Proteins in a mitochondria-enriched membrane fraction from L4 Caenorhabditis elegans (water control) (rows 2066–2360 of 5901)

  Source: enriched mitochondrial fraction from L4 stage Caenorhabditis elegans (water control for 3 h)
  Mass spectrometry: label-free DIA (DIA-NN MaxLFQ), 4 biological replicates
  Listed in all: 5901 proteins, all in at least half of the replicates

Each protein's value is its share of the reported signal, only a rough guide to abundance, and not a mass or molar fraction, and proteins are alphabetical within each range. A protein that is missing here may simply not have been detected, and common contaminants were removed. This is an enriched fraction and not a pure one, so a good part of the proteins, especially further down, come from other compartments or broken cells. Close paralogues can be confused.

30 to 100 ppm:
id	protein_name
adsl-1	Adenylosuccinate lyase
aho-3	Alpha/beta hydrolase domain-containing protein aho-3
arx-4	Probable actin-related protein 2/3 complex subunit 2
B0035.1b	BED-type domain-containing protein
B0336.11a	Major sperm protein
B0350.2a	
bli-3	Dual oxidase 1
C02B10.3	EGF-like domain-containing protein C02B10.3
C09G12.9	
C11H1.9	CRAL-TRIO domain-containing protein
C13G3.3a	Serine\/threonine protein phosphatase 2A regulatory subunit
C15C6.4	Ribonuclease P protein subunit p29
C17G10.1	uS12 prolyl 3-hydroxylase
C17G10.2	Wheel domain-containing protein
C17H12.2	
C18B2.5a	
C18C4.2	
C24A11.9	
C24D10.4	
C25F6.7a	Integral membrane protein 2
C25H3.7a	
C27F2.9	JmjC domain-containing protein
C27H6.8	MYG1 protein C27H6.8
C29E4.15	
C29F3.7a	CUB_2 domain-containing protein
C29F7.3	UMP-CMP kinase 1
C30F12.2	
C32D5.12	3Beta_HSD domain-containing protein
C33H5.11a	
C34D4.4	Uncharacterized Golgi apparatus membrane protein-like protein C34D4.4
C35A5.8	
C36B1.5	SFM domain-containing protein
C37H5.5	Nucleolar complex protein 3 homolog
C38C6.2a	Aamy domain-containing protein
C39E9.14a	Dynein light intermediate chain
C43E11.4	Elongation factor Tu, mitochondrial
C44C1.4	
C44E4.1d	UBR-type domain-containing protein
C44E4.3	Aspartate aminotransferase
C48A7.2a	Phosphate transporter
C49A9.2	
C49A9.9a	
C50D2.9	PKS_AT domain-containing protein
C54G10.3a	
cab-1	Protein cab-1
cap-2	F-actin-capping protein subunit beta
cdc-37	Probable Hsp90 co-chaperone cdc37
ced-7	ABC transporter ced-7
cerk-1	Ceramide kinase 1
cest-33	Esterase cest-33
cnnm-1	Metal transporter cnnm-1
cogc-4	Conserved oligomeric Golgi complex subunit 4
cogc-6	Conserved oligomeric Golgi complex subunit 6
col-145	Putative cuticle collagen 145
cor-1	Coronin-like protein cor-1
cpr-3	Cathepsin B-like cysteine proteinase 3
csn-2	COP9 signalosome complex subunit 2
ctl-1	Catalase-2
cysl-1	Cysteine synthase 1
cysl-2	Bifunctional L-3-cyanoalanine synthase/cysteine synthase
D1022.1a	UBC core domain-containing protein
D1046.1a	
D1054.9c	
dec-7	Defecation cycle abnormal dec-7
dlc-1	Dynein light chain 1, cytoplasmic
dnj-21	Mitochondrial import inner membrane translocase subunit TIM14
E02H1.1	Probable dimethyladenosine transferase
E04F6.9	
egl-21	Carboxypeptidase E
epg-4	Ectopic P granules protein 4
ero-1	Endoplasmic reticulum oxidoreductin-1
F01G10.2	
F02E9.1	
F08F3.3	Ammonium_transp domain-containing protein
F09F3.9	Carn_acyltransf domain-containing protein
F10C2.5	alpha-1,2-Mannosidase
F10E7.6	
F11A3.2a	
F11C1.5a	VWFA domain-containing protein
F12F6.1	
F13D12.5	
F16F9.4	
F17C11.12a	MFS domain-containing protein
F20D6.4a	SERPIN domain-containing protein
F25B5.6	Putative folylpolyglutamate synthase
F27C8.1	
F28A10.6	Probable acyl-CoA dehydrogenase
F28B3.10	
F28B3.8	Importin N-terminal domain-containing protein
F28D1.9	long-chain-fatty-acid-CoA ligase
F28D9.4	Transmembrane protein 242
F28F8.2	long-chain-fatty-acid-CoA ligase
F32D1.10	DNA replication licensing factor MCM7
F32D8.5a	
F35C5.8	
F35D11.4	CYTH domain-containing protein
F35D11.5	Cytochrome c oxidase assembly factor 3
F35G12.12	
F39H2.3	GCV_T domain-containing protein
F41G4.2b	Adenylyl cyclase-associated protein
F43C1.6	
F43G9.9	Calponin-homology (CH) domain-containing protein
F44B9.8	Probable replication factor C subunit 5
F46G10.1a	BTB domain-containing protein
F53A2.4	CS domain-containing protein
F56D2.3a	
F58E6.13a	
famk-1	Extracellular serine/threonine protein kinase CeFam20
gck-1	Germinal center kinase 1
glt-3	Putative sodium-dependent excitatory amino acid transporter glt-3
gst-5	Probable glutathione S-transferase 5
gst-7	Probable glutathione S-transferase 7
H24K24.5a	Flavin-containing monooxygenase
hgo-1	Homogentisate 1,2-dioxygenase
hil-4	Histone H1.4
him-1	Structural maintenance of chromosomes protein 1
hmg-5	HMG box-containing protein 5
immt-2	MICOS complex subunit MIC60-2
ipla-1	Intracellular phospholipase A1
ire-1	Serine/threonine-protein kinase/endoribonuclease ire-1
K01D12.6	
K04G2.6	Protein VAC14 homolog
K07A1.10	Growth arrest and DNA damage-inducible proteins-interacting protein 1
K07C11.4	Carboxylic ester hydrolase
K07G5.6	
K08F4.3	Translocon-associated protein subunit beta
kmo-1	Kynurenine 3-monooxygenase
lbp-3	Fatty acid-binding protein homolog 3
lbp-4	Fatty acid-binding protein homolog 4
let-363	Target of rapamycin homolog
LLC1.2a	
M04F3.1	RPA_C domain-containing protein
M110.5a	PID domain-containing protein
M153.1	Pyrroline-5-carboxylate reductase
M176.2	Glutathione synthetase
M57.2a	Geranylgeranyl transferase type-2 subunit alpha
M79.2	PlsC domain-containing protein
M88.2	
mak-2	MAP kinase-activated protein kinase mak-2
mif-3	MIF-like protein mif-3
mig-18	Abnormal cell migration protein 18
mon-2	Monensin-resistant homolog 2
mop-25.2	MO25-like protein 2
morc-1	ATPase morc-1
mrg-1	Mortality factor related protein 1
mrps-23	Small ribosomal subunit protein mS23
msp-78	Major sperm protein 78
mtx-1	Metaxin-1 homolog
nath-10	RNA cytidine acetyltransferase
nduo-5	NADH-ubiquinone oxidoreductase chain 5
nsy-1	Mitogen-activated protein kinase kinase kinase nsy-1
nxt-1	NTF2-related export protein
ogdh-2	Probable 2-oxoadipate dehydrogenase complex component E1 homolog
pfd-3	Probable prefoldin subunit 3
pfut-1	GDP-fucose protein O-fucosyltransferase 1
pho-11	Putative acid phosphatase 11
pir-2	Probable tyrosine-protein phosphatase pir-2
plk-1	Serine/threonine-protein kinase plk-1
ppm-2	Probable protein phosphatase 2C T23F11.1
prdh-1	Proline dehydrogenase 1, mitochondrial
pro-2	Nucleolar complex protein 2 homolog
prx-13	Peroxisomal membrane protein PEX13
psd-1	Phosphatidylserine decarboxylase proenzyme, mitochondrial
R03E9.2	Glyco_hydro_63 domain-containing protein
R05D11.4	RNA helicase
R06A4.4a	Importin N-terminal domain-containing protein
R07B1.12	Ras-related protein Rab
R07E4.3	Cytochrome b-c1 complex subunit 8
R07E5.3	
R07H5.3a	NADH dehydrogenase [ubiquinone] 1 alpha subcomplex assembly factor 3
R12E2.9	Innexin
rab-33	Ras-related protein Rab-33
rab-39	Ras-related protein rab-39
rad-8	Reticulon-4-interacting protein 1, mitochondrial
riok-2	Serine/threonine-protein kinase RIO2
rom-1	Rhomboid-related protein 1
rpa-1	Probable replication factor A 73 kDa subunit
rpac-19	Probable DNA-directed RNA polymerases I and III subunit RPAC2
rpb-8	Probable DNA-directed RNA polymerases I, II, and III subunit RPABC3
sart-3	Spliceosome associated factor 3, U4/U6 recycling protein
sbp-1	Sterol regulatory element binding protein sbp-1
sip-1	Stress-induced protein 1
smc-3	Structural maintenance of chromosomes protein 3
smg-2	Regulator of nonsense transcripts 1
spd-5	Spindle-defective protein 5
sqv-4	UDP-glucose 6-dehydrogenase
sur-5	Acetoacetyl-CoA synthetase
syx-3	Putative syntaxin-3
T01C8.2	
T01G1.3	WD_REPEATS_REGION domain-containing protein
T02D1.8	DUF4440 domain-containing protein
T02G5.12	MFS domain-containing protein
T03G11.6	
T06F4.1a	
T07D3.7a	Protein argonaute
T08B1.1b	MFS domain-containing protein
T10H9.3	t-SNARE coiled-coil homology domain-containing protein
T11G6.8a	Pre-mRNA-splicing factor RBM22
T12G3.7	
T14D7.1	Alanine--glyoxylate aminotransferase
T14G10.3	
T14G12.3	
T19B4.2	
T19C3.2	Uncharacterized protein T19C3.2
T19H12.2	Acidic leucine-rich nuclear phosphoprotein 32-related protein 2
T20B12.3	Uncharacterized protein T20B12.3
T20F10.2a	
T20F7.6	
T21B10.1	39S ribosomal protein L50, mitochondrial
T23G11.6a	
T26A5.3	Complex I-49kD
T27D12.2a	Chloride channel protein
T27F6.7	
T28F3.4a	MFS domain-containing protein
T28H10.3	Legumain
tag-151	Pre-rRNA-processing protein TSR1 homolog
tbg-1	Tubulin gamma chain
tdo-2	Tryptophan 2,3-dioxygenase
tni-3	Troponin I 3
ttb-1	Transcription initiation factor IIB
ttc-36	Tetratricopeptide repeat protein 36
ttll-15	Probable tubulin polyglutamylase ttll-15
tut-1	Cytoplasmic tRNA 2-thiolation protein 1
ubc-12	NEDD8-conjugating enzyme ubc-12
ubc-9	SUMO-conjugating enzyme UBC9
uda-1	Nucleoside-diphosphatase uda-1
ugtp-1	UDP-galactose translocator 1
unc-18	Acetylcholine regulator unc-18
unc-89	Muscle M-line assembly protein unc-89
ver-3	Tyrosine-protein kinase receptor ver-3
vit-6	Vitellogenin-6
W01F3.3b	
W02A2.2	
W04B5.4	
W04C9.2	MICOS complex subunit MIC13
W04E12.8	
W04G3.8	
W05E7.1	Ground-like domain-containing protein
W07G4.3	
W08A12.1c	AAA_28 domain-containing protein
W09D10.1	Arf-GAP domain-containing protein
W09G10.4a	AP-3 complex subunit delta
Y105E8A.25b	DH domain-containing protein
Y106G6H.8	
Y110A7A.16	Elongator complex protein 1
Y110A7A.8	U4\/U6 small nuclear ribonucleoprotein Prp31
Y116A8C.12	ADP-ribosylation factor 6
Y32H12A.5	
Y37A1B.5a	
Y37E3.11a	Ethanolamine-phosphate cytidylyltransferase
Y37H2A.14	
Y39A1A.19a	Flavin-containing monooxygenase
Y39G8C.1	5'-3' exoribonuclease 1
Y41D4B.19b	
Y43C5A.2	Fibrinogen C-terminal domain-containing protein
Y47A7.1	
Y47H9C.7	
Y48C3A.14a	DNA topoisomerase
Y48E1B.10	
Y48G10A.3	
Y48G1A.4	
Y49A3A.1	
Y49E10.2	Glutaredoxin domain-containing protein
Y49E10.4	Protein disulfide-isomerase
Y50D4C.3a	Tudor domain-containing protein
Y51A2D.7b	
Y51H7C.11	Nucleolar protein 6
Y53F4B.18	Amidase domain-containing protein
Y53H1C.1a	
Y54E10A.6	B3_4 domain-containing protein
Y54F10AR.1	
Y54G11A.8a	
Y55F3AM.8a	Mitochondrial inner membrane protease subunit 2
Y55F3BL.2a	
Y55F3BR.1	ATP-dependent RNA helicase DDX1
Y55F3C.3c	Ion_trans domain-containing protein
Y57G11C.24g	SH3 domain-containing protein
Y57G11C.3	Putative 6-phosphogluconolactonase
Y59A8B.8	
Y69A2AR.6	V-SNARE coiled-coil homology domain-containing protein
Y71A12B.9	Ubiquitin carboxyl-terminal hydrolase
Y73F8A.25a	CCR4-NOT transcription complex subunit 11
Y75B8A.7	U3 small nucleolar ribonucleoprotein protein MPP10
Y79H2A.1a	
Y95B8A.8	DZF domain-containing protein
ymel-1	ATP-dependent zinc metalloprotease YME1 homolog
ZC101.3	
ZC155.7	t-SNARE coiled-coil homology domain-containing protein
ZC518.2	
ZC8.6	Phosphatidylinositol 4-kinase type 2
ZK1320.9	Acetyl-CoA hydrolase
ZK256.1a	Calcium-transporting ATPase
ZK795.3	Brix domain-containing protein ZK795.3
ZK822.2	DUF148 domain-containing protein
ZK856.8	